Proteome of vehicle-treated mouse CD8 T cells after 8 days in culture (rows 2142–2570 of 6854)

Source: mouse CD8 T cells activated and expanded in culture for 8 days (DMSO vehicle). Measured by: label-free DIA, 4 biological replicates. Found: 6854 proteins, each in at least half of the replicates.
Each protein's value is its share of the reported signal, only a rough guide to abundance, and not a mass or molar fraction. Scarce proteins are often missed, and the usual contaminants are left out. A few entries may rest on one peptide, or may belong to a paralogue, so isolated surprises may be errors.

2142. Abhd16a Phosphatidylserine lipase ABHD16A	42 ppm
2143. Pck2 Phosphoenolpyruvate carboxykinase [GTP], mitochondrial	42 ppm
2144. Aup1 Lipid droplet-regulating VLDL assembly factor AUP1	42 ppm
2145. Dpf2 Zinc finger protein ubi-d4	42 ppm
2146. Ecsit Evolutionarily conserved signaling intermediate in Toll pathway, mitochondrial	42 ppm
2147. Rnaset2a/Rnaset2b Ribonuclease T2-A	42 ppm
2148. Grk6 G protein-coupled receptor kinase 6	42 ppm
2149. Rhot2 Mitochondrial Rho GTPase 2	42 ppm
2150. Clns1a Methylosome subunit pICln	41 ppm
2151. Dpp9 Dipeptidyl peptidase 9	41 ppm
2152. Ncapd3 Condensin-2 complex subunit D3	41 ppm
2153. Baz1a Bromodomain adjacent to zinc finger domain protein 1A	41 ppm
2154. Mak16 Protein MAK16 homolog	41 ppm
2155. Glg1 Golgi apparatus protein 1	41 ppm
2156. Pcmt1 Protein-L-isoaspartate(D-aspartate) O-methyltransferase	41 ppm
2157. Map7d1 MAP7 domain-containing protein 1	41 ppm
2158. Atp6v1f V-type proton ATPase subunit F	41 ppm
2159. Ppp2r1b Serine/threonine-protein phosphatase 2A 65 kDa regulatory subunit A beta isoform	41 ppm
2160. Cfap20 Cilia- and flagella-associated protein 20	41 ppm
2161. Tyms Thymidylate synthase	41 ppm
2162. Lef1/Tcf7 Lymphoid enhancer-binding factor 1	41 ppm
2163. Cc2d1b Coiled-coil and C2 domain-containing protein 1B	41 ppm
2164. Arl2 ADP-ribosylation factor-like protein 2	41 ppm
2165. Cip2a Protein CIP2A	41 ppm
2166. Xrcc1 DNA repair protein XRCC1	41 ppm
2167. Tsg101 Tumor susceptibility gene 101 protein	41 ppm
2168. Clybl Citramalyl-CoA lyase, mitochondrial	41 ppm
2169. Clpp ATP-dependent Clp protease proteolytic subunit, mitochondrial	41 ppm
2170. Exosc1 Exosome complex component CSL4	41 ppm
2171. Tsr1 Pre-rRNA-processing protein TSR1 homolog	41 ppm
2172. Arhgap30 Rho GTPase-activating protein 30	41 ppm
2173. Mrpl22 Large ribosomal subunit protein uL22m	41 ppm
2174. Sec63 Translocation protein SEC63 homolog	41 ppm
2175. Rcn1 Reticulocalbin-1	41 ppm
2176. Nipsnap2 Protein NipSnap homolog 2	41 ppm
2177. Mrpl41 Large ribosomal subunit protein mL41	41 ppm
2178. Ccdc47 PAT complex subunit CCDC47	41 ppm
2179. Pigk GPI-anchor transamidase	41 ppm
2180. Polr2g DNA-directed RNA polymerase II subunit RPB7	41 ppm
2181. Gfpt1 Glutamine--fructose-6-phosphate aminotransferase [isomerizing] 1	41 ppm
2182. Rbm12 RNA-binding protein 12	40 ppm
2183. Ubap2 Ubiquitin-associated protein 2	40 ppm
2184. Ppp3cb Serine/threonine-protein phosphatase 2B catalytic subunit beta isoform	40 ppm
2185. Plpbp Pyridoxal phosphate homeostasis protein	40 ppm
2186. Endog Endonuclease G, mitochondrial	40 ppm
2187. Aarsd1 Alanyl-tRNA editing protein Aarsd1	40 ppm
2188. Hdac2 Histone deacetylase 2	40 ppm
2189. Sema4a Semaphorin-4A	40 ppm
2190. Nedd8 Ubiquitin-like protein NEDD8	40 ppm
2191. Ndufa3 NADH dehydrogenase [ubiquinone] 1 alpha subcomplex subunit 3	40 ppm
2192. Snx17 Sorting nexin-17	40 ppm
2193. Lmf2 Lipase maturation factor 2	40 ppm
2194. Nop10 H/ACA ribonucleoprotein complex subunit 3	40 ppm
2195. Ppp2r5c Serine/threonine-protein phosphatase 2A 56 kDa regulatory subunit gamma isoform	40 ppm
2196. Parn Poly(A)-specific ribonuclease PARN	40 ppm
2197. Usp3 Ubiquitin carboxyl-terminal hydrolase 3	40 ppm
2198. Bud31 Protein BUD31 homolog	40 ppm
2199. Isoc1 Isochorismatase domain-containing protein 1	40 ppm
2200. Ly9 T-lymphocyte surface antigen Ly-9	40 ppm
2201. Slc25a13 Electrogenic aspartate/glutamate antiporter SLC25A13, mitochondrial	40 ppm
2202. Mrps18b Small ribosomal subunit protein mS40	40 ppm
2203. Itgb3 Integrin beta-3	40 ppm
2204. Exosc7 Exosome complex exonuclease RRP42	40 ppm
2205. Commd2 COMM domain-containing protein 2	40 ppm
2206. Wdr33 pre-mRNA 3' end processing protein WDR33	40 ppm
2207. Srpra Signal recognition particle receptor subunit alpha	40 ppm
2208. Gtf2f2 General transcription factor IIF subunit 2	40 ppm
2209. Ctps2 CTP synthase 2	40 ppm
2210. Man1a1 Mannosyl-oligosaccharide 1,2-alpha-mannosidase IA	40 ppm
2211. Psmf1 Proteasome inhibitor PI31 subunit	40 ppm
2212. Rhot1 Mitochondrial Rho GTPase 1	40 ppm
2213. Ago2 Protein argonaute-2	40 ppm
2214. Hsd11b1 11-beta-hydroxysteroid dehydrogenase 1	39 ppm
2215. Acss1 Acetyl-coenzyme A synthetase 2-like, mitochondrial	39 ppm
2216. Glb1 Beta-galactosidase	39 ppm
2217. Ngdn Neuroguidin	39 ppm
2218. Mvp Major vault protein	39 ppm
2219. Dcakd Dephospho-CoA kinase domain-containing protein	39 ppm
2220. Zdhhc20 Palmitoyltransferase ZDHHC20	39 ppm
2221. Mapk14 Mitogen-activated protein kinase 14	39 ppm
2222. Hnrnpll Heterogeneous nuclear ribonucleoprotein L-like	39 ppm
2223. Asl Argininosuccinate lyase	39 ppm
2224. Rnaseh2b Ribonuclease H2 subunit B	39 ppm
2225. Gna11/Gnaq/Gna13 Guanine nucleotide-binding protein subunit alpha-11	39 ppm
2226. Diablo Diablo IAP-binding mitochondrial protein	39 ppm
2227. Kif15 Kinesin-like protein KIF15	39 ppm
2228. Prpsap1 Phosphoribosyl pyrophosphate synthase-associated protein 1	39 ppm
2229. Ptgr3 Prostaglandin reductase-3	39 ppm
2230. Spock2 Testican-2	39 ppm
2231. Jak3 Tyrosine-protein kinase JAK3	39 ppm
2232. Thop1 Thimet oligopeptidase	39 ppm
2233. Timm8a1 Mitochondrial import inner membrane translocase subunit Tim8 A	39 ppm
2234. Nelfb Negative elongation factor B	39 ppm
2235. Uqcc1 Ubiquinol-cytochrome c reductase complex assembly factor 1	39 ppm
2236. Pitpnb Phosphatidylinositol transfer protein beta isoform	39 ppm
2237. Lage3 EKC/KEOPS complex subunit Lage3	39 ppm
2238. Hpcal1 Hippocalcin-like protein 1	39 ppm
2239. Eif5b Eukaryotic translation initiation factor 5B	39 ppm
2240. Sart3 Spliceosome associated factor 3, U4/U6 recycling protein	38 ppm
2241. Crlf3 Cytokine receptor-like factor 3	38 ppm
2242. Cstf1 Cleavage stimulation factor subunit 1	38 ppm
2243. Creld2 Protein disulfide isomerase Creld2	38 ppm
2244. Gyg1 Glycogenin-1	38 ppm
2245. Rnmt mRNA cap guanine-N(7) methyltransferase	38 ppm
2246. Strn4 Striatin-4	38 ppm
2247. Ndufa5 NADH dehydrogenase [ubiquinone] 1 alpha subcomplex subunit 5	38 ppm
2248. Exosc4 Exosome complex component RRP41	38 ppm
2249. Nip7 60S ribosome subunit biogenesis protein NIP7 homolog	38 ppm
2250. Akr1c13 Aldo-keto reductase family 1 member C13	38 ppm
2251. Trmt2a tRNA (uracil-5-)-methyltransferase homolog A	38 ppm
2252. Mms19 MMS19 nucleotide excision repair protein homolog	38 ppm
2253. Isoc2a Isochorismatase domain-containing protein 2A	38 ppm
2254. Zfpl1 Zinc finger protein-like 1	38 ppm
2255. Gnai3 Guanine nucleotide-binding protein G(i) subunit alpha-3	38 ppm
2256. Psmb7 Proteasome subunit beta type-7	38 ppm
2257. Aldh3a2 Aldehyde dehydrogenase family 3 member A2	38 ppm
2258. Mfsd10 Major facilitator superfamily domain-containing protein 10	38 ppm
2259. Bacc1 BPTF-associated chromatin complex component 1	38 ppm
2260. Opa1 Dynamin-like GTPase OPA1, mitochondrial	38 ppm
2261. Rrp1 Ribosomal RNA processing protein 1 homolog A	38 ppm
2262. Babam1 BRISC and BRCA1-A complex member 1	38 ppm
2263. Acot2 Acyl-coenzyme A thioesterase 2, mitochondrial	38 ppm
2264. Echdc2 Enoyl-CoA hydratase domain-containing protein 2, mitochondrial	38 ppm
2265. Rpp30 Ribonuclease P protein subunit p30	38 ppm
2266. Ech1 Delta(3,5)-Delta(2,4)-dienoyl-CoA isomerase, mitochondrial	38 ppm
2267. Spout1 28S rRNA (uridine-N(3))-methyltransferase	38 ppm
2268. Cfdp1 Craniofacial development protein 1	38 ppm
2269. Plbd2 Putative phospholipase B-like 2	38 ppm
2270. Snx12 Sorting nexin-12	38 ppm
2271. Ablim1 Actin-binding LIM protein 1	38 ppm
2272. Ap3s1 AP-3 complex subunit sigma-1	38 ppm
2273. Erlin2 Erlin-2	38 ppm
2274. Ythdc1 YTH domain-containing protein 1	38 ppm
2275. Ppig Peptidyl-prolyl cis-trans isomerase G	38 ppm
2276. Gimap8 GTPase IMAP family member 8	38 ppm
2277. Trrap Transformation/transcription domain-associated protein	37 ppm
2278. Pttg1ip Pituitary tumor-transforming gene 1 protein-interacting protein	37 ppm
2279. Eny2 Transcription and mRNA export factor ENY2	37 ppm
2280. Rbbp6 E3 ubiquitin-protein ligase RBBP6	37 ppm
2281. Ctr9 RNA polymerase-associated protein CTR9 homolog	37 ppm
2282. Rabif Guanine nucleotide exchange factor MSS4	37 ppm
2283. Tex10 Testis-expressed protein 10	37 ppm
2284. Ahctf1 Protein ELYS	37 ppm
2285. Arhgef2 Rho guanine nucleotide exchange factor 2	37 ppm
2286. Eif2b2 Translation initiation factor eIF2B subunit beta	37 ppm
2287. Cpsf4 Cleavage and polyadenylation specificity factor subunit 4	37 ppm
2288. Tbrg4 FAST kinase domain-containing protein 4	37 ppm
2289. Cstb Cystatin-B	37 ppm
2290. Pole3 DNA polymerase epsilon subunit 3	37 ppm
2291. Afg3l1 Mitochondrial inner membrane m-AAA protease component AFG3L1	37 ppm
2292. Senp3 Sentrin-specific protease 3	37 ppm
2293. Flot1 Flotillin-1	37 ppm
2294. Uba3 NEDD8-activating enzyme E1 catalytic subunit	37 ppm
2295. Mad1l1 Mitotic spindle assembly checkpoint protein MAD1	37 ppm
2296. Mrpl44 Large ribosomal subunit protein mL44	37 ppm
2297. Ipo9 Importin-9	37 ppm
2298. Reep5 Receptor expression-enhancing protein 5	37 ppm
2299. Oxa1l Mitochondrial inner membrane protein OXA1L	37 ppm
2300. Gaa Lysosomal alpha-glucosidase	37 ppm
2301. Ipo4 Importin-4	37 ppm
2302. Cpsf7 Cleavage and polyadenylation specificity factor subunit 7	37 ppm
2303. Arhgap17 Rho GTPase-activating protein 17	37 ppm
2304. Pals2 Protein PALS2	37 ppm
2305. Mrpl27 Large ribosomal subunit protein bL27m	37 ppm
2306. Nfkb2 Nuclear factor NF-kappa-B p100 subunit	37 ppm
2307. Rab5a Ras-related protein Rab-5A	37 ppm
2308. Ahcyl2/Ahcyl1 Putative adenosylhomocysteinase 3	37 ppm
2309. Spag7 Sperm-associated antigen 7	37 ppm
2310. Dync1li1 Cytoplasmic dynein 1 light intermediate chain 1	37 ppm
2311. Meaf6 Chromatin modification-related protein MEAF6	37 ppm
2312. Suz12 Polycomb protein Suz12	37 ppm
2313. Ddx24 ATP-dependent RNA helicase DDX24	37 ppm
2314. Ube2h Ubiquitin-conjugating enzyme E2 H	37 ppm
2315. Rnf114 E3 ubiquitin-protein ligase RNF114	37 ppm
2316. Efhd1/Efhd2 EF-hand domain-containing protein D1	37 ppm
2317. Gcdh Glutaryl-CoA dehydrogenase, mitochondrial	37 ppm
2318. Ehd1 EH domain-containing protein 1	36 ppm
2319. Erbin Erbin	36 ppm
2320. Vps28 Vacuolar protein sorting-associated protein 28 homolog	36 ppm
2321. Zmat2 Zinc finger matrin-type protein 2	36 ppm
2322. Srp68 Signal recognition particle subunit SRP68	36 ppm
2323. Tmem11 Transmembrane protein 11, mitochondrial	36 ppm
2324. Ddi2 Protein DDI1 homolog 2	36 ppm
2325. Nptn Neuroplastin	36 ppm
2326. Aldh4a1 Delta-1-pyrroline-5-carboxylate dehydrogenase, mitochondrial	36 ppm
2327. Galk2 N-acetylgalactosamine kinase	36 ppm
2328. Srpk2/Srpk1 SRSF protein kinase 2	36 ppm
2329. Gns N-acetylglucosamine-6-sulfatase	36 ppm
2330. Cenpv Centromere protein V	36 ppm
2331. Cdca5 Sororin	36 ppm
2332. Larp7 La-related protein 7	36 ppm
2333. Serpinf1 Pigment epithelium-derived factor	36 ppm
2334. Acot8 Acyl-coenzyme A thioesterase 8	36 ppm
2335. Exosc2 Exosome complex component RRP4	36 ppm
2336. Atxn10 Ataxin-10	36 ppm
2337. Trappc5 Trafficking protein particle complex subunit 5	36 ppm
2338. Dhrs7 Dehydrogenase/reductase SDR family member 7	36 ppm
2339. Ints3 Integrator complex subunit 3	36 ppm
2340. Dnajc11 DnaJ homolog subfamily C member 11	36 ppm
2341. Nemf Ribosome quality control complex subunit NEMF	36 ppm
2342. Polr1h DNA-directed RNA polymerase I subunit RPA12	36 ppm
2343. Arl6ip6 ADP-ribosylation factor-like protein 6-interacting protein 6	36 ppm
2344. Anxa4 Annexin A4	36 ppm
2345. Rab4b Ras-related protein Rab-4B	36 ppm
2346. Ei24 Etoposide-induced protein 2.4	36 ppm
2347. Il2ra Interleukin-2 receptor subunit alpha	36 ppm
2348. Cd247 T-cell surface glycoprotein CD3 zeta chain	36 ppm
2349. Nmi N-myc-interactor	36 ppm
2350. Nploc4 Nuclear protein localization protein 4 homolog	36 ppm
2351. Osbpl3 Oxysterol-binding protein-related protein 3	36 ppm
2352. Thoc6 THO complex subunit 6 homolog	36 ppm
2353. Rrp8 Ribosomal RNA-processing protein 8	36 ppm
2354. Vamp3/Vamp2 Vesicle-associated membrane protein 3	36 ppm
2355. Gne Bifunctional UDP-N-acetylglucosamine 2-epimerase/N-acetylmannosamine kinase	36 ppm
2356. Sgpp1 Sphingosine-1-phosphate phosphatase 1	36 ppm
2357. Cep55 Centrosomal protein of 55 kDa	36 ppm
2358. Urb1 Nucleolar pre-ribosomal-associated protein 1	36 ppm
2359. Paip2b Polyadenylate-binding protein-interacting protein 2B	36 ppm
2360. Aaas Aladin	36 ppm
2361. Romo1 Reactive oxygen species modulator 1	36 ppm
2362. Metap1 Methionine aminopeptidase 1	36 ppm
2363. Nfkbib NF-kappa-B inhibitor beta	35 ppm
2364. Sephs1 Selenide, water dikinase 1	35 ppm
2365. Strip1 Striatin-interacting protein 1	35 ppm
2366. Nup188 Nucleoporin NUP188	35 ppm
2367. Ogfr Opioid growth factor receptor	35 ppm
2368. Pgm2 Phosphopentomutase	35 ppm
2369. Zfr Zinc finger RNA-binding protein	35 ppm
2370. Stap1 Signal-transducing adaptor protein 1	35 ppm
2371. Lamtor1 Ragulator complex protein LAMTOR1	35 ppm
2372. Utp4 U3 small nucleolar RNA-associated protein 4 homolog	35 ppm
2373. Asns Asparagine synthetase [glutamine-hydrolyzing]	35 ppm
2374. Mrps26 Small ribosomal subunit protein mS26	35 ppm
2375. Bag1 BAG family molecular chaperone regulator 1	35 ppm
2376. Pole DNA polymerase epsilon catalytic subunit A	35 ppm
2377. Ap1s1 AP-1 complex subunit sigma-1A	35 ppm
2378. Dbt Lipoamide acyltransferase component of branched-chain alpha-keto acid dehydrogenase complex, mitochondrial	35 ppm
2379. Nit2 Omega-amidase NIT2	35 ppm
2380. Mmut Methylmalonyl-CoA mutase, mitochondrial	35 ppm
2381. Cstf3 Cleavage stimulation factor subunit 3	35 ppm
2382. Ptpn18 Tyrosine-protein phosphatase non-receptor type 18	35 ppm
2383. Utp3 Something about silencing protein 10	35 ppm
2384. Kdm3a Lysine-specific demethylase 3A	35 ppm
2385. Ylpm1 YLP motif-containing protein 1	35 ppm
2386. Nfs1 Cysteine desulfurase	35 ppm
2387. Ppil3 Peptidyl-prolyl cis-trans isomerase-like 3	35 ppm
2388. Ube3a Ubiquitin-protein ligase E3A	35 ppm
2389. Znf280c Zinc finger protein 280C	35 ppm
2390. Dctn1 Dynactin subunit 1	35 ppm
2391. Cpt2 Carnitine O-palmitoyltransferase 2, mitochondrial	35 ppm
2392. Hscb Iron-sulfur cluster co-chaperone protein HscB	35 ppm
2393. Mtpap Poly(A) RNA polymerase, mitochondrial	35 ppm
2394. Gcat 2-amino-3-ketobutyrate coenzyme A ligase, mitochondrial	35 ppm
2395. Cd7 T-cell antigen CD7	35 ppm
2396. Ndc1 Nucleoporin NDC1	35 ppm
2397. Plaat3 Phospholipase A and acyltransferase 3	35 ppm
2398. Sec62 Translocation protein SEC62	35 ppm
2399. Cops2 COP9 signalosome complex subunit 2	35 ppm
2400. Agfg1 Arf-GAP domain and FG repeat-containing protein 1	35 ppm
2401. Rnf13 E3 ubiquitin-protein ligase RNF13	35 ppm
2402. Ntan1 Protein N-terminal asparagine amidohydrolase	35 ppm
2403. Lmna Prelamin-A/C	35 ppm
2404. Akt1/Akt2 RAC-alpha serine/threonine-protein kinase	35 ppm
2405. Champ1 Chromosome alignment-maintaining phosphoprotein 1	35 ppm
2406. Necap2 Adaptin ear-binding coat-associated protein 2	35 ppm
2407. Stat5b Signal transducer and activator of transcription 5B	35 ppm
2408. Zc3h18 Zinc finger CCCH domain-containing protein 18	35 ppm
2409. Ints4 Integrator complex subunit 4	34 ppm
2410. Slirp SRA stem-loop-interacting RNA-binding protein, mitochondrial	34 ppm
2411. Rad23a/Rad23b UV excision repair protein RAD23 homolog A	34 ppm
2412. Ndufb7 NADH dehydrogenase [ubiquinone] 1 beta subcomplex subunit 7	34 ppm
2413. Evi2b Protein EVI2B	34 ppm
2414. Adar Double-stranded RNA-specific adenosine deaminase	34 ppm
2415. Ube2g2 Ubiquitin-conjugating enzyme E2 G2	34 ppm
2416. Rnf2 E3 ubiquitin-protein ligase RING2	34 ppm
2417. Eif1a/Eif1ax Eukaryotic translation initiation factor 1A	34 ppm
2418. Dap3 Small ribosomal subunit protein mS29	34 ppm
2419. Fcf1 rRNA-processing protein FCF1 homolog	34 ppm
2420. Ash2l Set1/Ash2 histone methyltransferase complex subunit ASH2	34 ppm
2421. Cope Coatomer subunit epsilon	34 ppm
2422. Adi1 Acireductone dioxygenase	34 ppm
2423. Dcp1a mRNA-decapping enzyme 1A	34 ppm
2424. Cdc23 Cell division cycle protein 23 homolog	34 ppm
2425. Papola/Papolg Poly(A) polymerase alpha	34 ppm
2426. Ctcf Transcriptional repressor CTCF	34 ppm
2427. Edc3 Enhancer of mRNA-decapping protein 3	34 ppm
2428. Ppp5c Serine/threonine-protein phosphatase 5	34 ppm
2429. Cers5 Ceramide synthase 5	34 ppm
2430. Denr Density-regulated protein	34 ppm
2431. Tradd Tumor necrosis factor receptor type 1-associated DEATH domain protein	34 ppm
2432. Sptlc1 Serine palmitoyltransferase 1	34 ppm
2433. Sit1 Signaling threshold-regulating transmembrane adapter 1	34 ppm
2434. Cwc22 Pre-mRNA-splicing factor CWC22 homolog	34 ppm
2435. Nrdc Nardilysin	34 ppm
2436. Cox17 Cytochrome c oxidase copper chaperone	34 ppm
2437. Mob2 MOB kinase activator 2	34 ppm
2438. Cnot2 CCR4-NOT transcription complex subunit 2	34 ppm
2439. Csnk2a2 Casein kinase II subunit alpha'	34 ppm
2440. H2-Q8 H-2 class I histocompatibility antigen, Q8 alpha chain	34 ppm
2441. Saraf Store-operated calcium entry-associated regulatory factor	34 ppm
2442. Rbbp5 Retinoblastoma-binding protein 5	34 ppm
2443. Arhgap15 Rho GTPase-activating protein 15	34 ppm
2444. Gimap3 GTPase IMAP family member 3	34 ppm
2445. Dr1 Protein Dr1	34 ppm
2446. Luc7l3 Luc7-like protein 3	34 ppm
2447. Rbm34 RNA-binding protein 34	34 ppm
2448. Hdgfl2 Hepatoma-derived growth factor-related protein 2	34 ppm
2449. Frmd8 FERM domain-containing protein 8	34 ppm
2450. Thoc5 THO complex subunit 5 homolog	34 ppm
2451. Nemp1 Nuclear envelope integral membrane protein 1	34 ppm
2452. Gmppb Mannose-1-phosphate guanylyltransferase catalytic subunit beta	34 ppm
2453. Ist1 IST1 homolog	34 ppm
2454. Akap8 A-kinase anchor protein 8	34 ppm
2455. Ppwd1 Peptidylprolyl isomerase domain and WD repeat-containing protein 1	34 ppm
2456. Rnf213 E3 ubiquitin-protein ligase RNF213	34 ppm
2457. Elp1 Elongator complex protein 1	33 ppm
2458. Stn1 CST complex subunit STN1	33 ppm
2459. Eif3j1/Eif3j2 Eukaryotic translation initiation factor 3 subunit J-A	33 ppm
2460. Nup37 Nucleoporin Nup37	33 ppm
2461. Naga Alpha-N-acetylgalactosaminidase	33 ppm
2462. Cmtr1 Cap-specific mRNA (nucleoside-2'-O-)-methyltransferase 1	33 ppm
2463. Dido1 Death-inducer obliterator 1	33 ppm
2464. Mrpl45 Large ribosomal subunit protein mL45	33 ppm
2465. Ppp4r2 Serine/threonine-protein phosphatase 4 regulatory subunit 2	33 ppm
2466. Lpcat4 Lysophospholipid acyltransferase LPCAT4	33 ppm
2467. Nipbl Nipped-B-like protein	33 ppm
2468. Casp1 Caspase-1	33 ppm
2469. Stub1 E3 ubiquitin-protein ligase CHIP	33 ppm
2470. Kif20a Kinesin-like protein KIF20A	33 ppm
2471. Ubqln4 Ubiquilin-4	33 ppm
2472. Cmc2 COX assembly mitochondrial protein 2 homolog	33 ppm
2473. Faf1 FAS-associated factor 1	33 ppm
2474. Yipf3 Protein YIPF3	33 ppm
2475. Nob1 RNA-binding protein NOB1	33 ppm
2476. Cul1 Cullin-1	33 ppm
2477. Csnk1g1/Csnk1g2/Csnk1g3 Casein kinase I isoform gamma-1	33 ppm
2478. Sdhd Succinate dehydrogenase [ubiquinone] cytochrome b small subunit, mitochondrial	33 ppm
2479. Daxx Death domain-associated protein 6	33 ppm
2480. Ptk2b Protein-tyrosine kinase 2-beta	33 ppm
2481. Flot2 Flotillin-2	33 ppm
2482. Mrps21 Small ribosomal subunit protein bS21m	33 ppm
2483. Arfgap2 ADP-ribosylation factor GTPase-activating protein 2	33 ppm
2484. Emc4 ER membrane protein complex subunit 4	33 ppm
2485. Malt1 Mucosa-associated lymphoid tissue lymphoma translocation protein 1 homolog	33 ppm
2486. Eri1 3'-5' exoribonuclease 1	33 ppm
2487. Pom121 Nuclear envelope pore membrane protein POM 121	33 ppm
2488. Tnik/Map4k4/Mink1 Traf2 and NCK-interacting protein kinase	33 ppm
2489. Prp4k Serine/threonine-protein kinase PRP4 homolog	33 ppm
2490. Ddrgk1 DDRGK domain-containing protein 1	33 ppm
2491. Gbp2 Guanylate-binding protein 2	33 ppm
2492. Iigp1 Interferon-inducible GTPase 1	33 ppm
2493. Trnt1 CCA tRNA nucleotidyltransferase 1, mitochondrial	33 ppm
2494. Utp11 Probable U3 small nucleolar RNA-associated protein 11	33 ppm
2495. Taf9 Transcription initiation factor TFIID subunit 9	33 ppm
2496. Luc7l Putative RNA-binding protein Luc7-like 1	33 ppm
2497. Fbxl8 F-box/LRR-repeat protein 8	33 ppm
2498. Wdr74 WD repeat-containing protein 74	33 ppm
2499. Cdc42se2 CDC42 small effector protein 2	33 ppm
2500. Abcd1 ATP-binding cassette sub-family D member 1	33 ppm
2501. Ugcg Ceramide glucosyltransferase	32 ppm
2502. Prrc2c Protein PRRC2C	32 ppm
2503. Ctdspl2 CTD small phosphatase-like protein 2	32 ppm
2504. Mrpl3 Large ribosomal subunit protein uL3m	32 ppm
2505. Rars2 Probable arginine--tRNA ligase, mitochondrial	32 ppm
2506. Rab5b Ras-related protein Rab-5B	32 ppm
2507. Pmm2 Phosphomannomutase 2	32 ppm
2508. Sytl1 Synaptotagmin-like protein 1	32 ppm
2509. Ier3ip1 Immediate early response 3-interacting protein 1	32 ppm
2510. Ampd2 AMP deaminase 2	32 ppm
2511. Rad51ap1 RAD51-associated protein 1	32 ppm
2512. Ppm1b/Ppm1a Protein phosphatase 1B	32 ppm
2513. Bpnt1 3'(2'),5'-bisphosphate nucleotidase 1	32 ppm
2514. Nme3 Nucleoside diphosphate kinase 3	32 ppm
2515. Prpf38b Pre-mRNA-splicing factor 38B	32 ppm
2516. Cops3 COP9 signalosome complex subunit 3	32 ppm
2517. Cdk9 Cyclin-dependent kinase 9	32 ppm
2518. Atp2b4 Plasma membrane calcium-transporting ATPase 4	32 ppm
2519. Tomm20 Mitochondrial import receptor subunit TOM20 homolog	32 ppm
2520. Thoc7 THO complex subunit 7 homolog	32 ppm
2521. Mbnl3/Mbnl1 Muscleblind-like protein 3	32 ppm
2522. Abi3 ABI gene family member 3	32 ppm
2523. Phc3 Polyhomeotic-like protein 3	32 ppm
2524. Cyth1 Cytohesin-1	32 ppm
2525. Asah1 Acid ceramidase	32 ppm
2526. Atxn2 Ataxin-2	32 ppm
2527. Sgo1 Shugoshin 1	32 ppm
2528. Tmem160 Transmembrane protein 160	32 ppm
2529. Herc4 Probable E3 ubiquitin-protein ligase HERC4	32 ppm
2530. Dtymk Thymidylate kinase	32 ppm
2531. Pdlim2 PDZ and LIM domain protein 2	32 ppm
2532. Qki KH domain-containing RNA-binding protein QKI	32 ppm
2533. Comtd1 Catechol O-methyltransferase domain-containing protein 1	32 ppm
2534. Esco2 N-acetyltransferase ESCO2	32 ppm
2535. Nedd4 E3 ubiquitin-protein ligase NEDD4	32 ppm
2536. Vrk2 Serine/threonine-protein kinase VRK2	32 ppm
2537. Gadd45gip1 Large ribosomal subunit protein mL64	32 ppm
2538. Vti1b Vesicle transport through interaction with t-SNAREs homolog 1B	32 ppm
2539. Ccnk Cyclin-K	32 ppm
2540. Rpap3 RNA polymerase II-associated protein 3	32 ppm
2541. Grik2 Glutamate receptor ionotropic, kainate 2	32 ppm
2542. Dmap1 DNA methyltransferase 1-associated protein 1	32 ppm
2543. Pik3r1/Plcg2/Clnk Phosphatidylinositol 3-kinase regulatory subunit alpha	32 ppm
2544. Tmem214 Transmembrane protein 214	32 ppm
2545. H2bc12 Histone H2B type 1-K	32 ppm
2546. Fam107b Protein FAM107B	32 ppm
2547. Pus1 Pseudouridylate synthase 1 homolog	32 ppm
2548. Praf2 PRA1 family protein 2	32 ppm
2549. Srpk1 SRSF protein kinase 1	32 ppm
2550. Oas3 2'-5'-oligoadenylate synthase 3	32 ppm
2551. Man2a2 Alpha-mannosidase 2x	32 ppm
2552. Cdc40 Pre-mRNA-processing factor 17	31 ppm
2553. Pigt GPI-anchor transamidase component PIGT	31 ppm
2554. Cltb Clathrin light chain B	31 ppm
2555. Jpt2 Jupiter microtubule associated homolog 2	31 ppm
2556. Mta3 Metastasis-associated protein MTA3	31 ppm
2557. Eml4 Echinoderm microtubule-associated protein-like 4	31 ppm
2558. Arpc1a Actin-related protein 2/3 complex subunit 1A	31 ppm
2559. Kif23 Kinesin-like protein KIF23	31 ppm
2560. Fli1 Friend leukemia integration 1 transcription factor	31 ppm
2561. Golt1b Vesicle transport protein GOT1B	31 ppm
2562. Mecr Enoyl-[acyl-carrier-protein] reductase, mitochondrial	31 ppm
2563. Prkar2a/Prkar2b cAMP-dependent protein kinase type II-alpha regulatory subunit	31 ppm
2564. Wdr37 WD repeat-containing protein 37	31 ppm
2565. Srbd1 S1 RNA-binding domain-containing protein 1	31 ppm
2566. Tapt1 Transmembrane anterior posterior transformation protein 1	31 ppm
2567. Dctn3 Dynactin subunit 3	31 ppm
2568. Lyrm4 LYR motif-containing protein 4	31 ppm
2569. Lipa Lysosomal acid lipase/cholesteryl ester hydrolase	31 ppm
2570. Uck1/Uck2 Uridine-cytidine kinase 1	31 ppm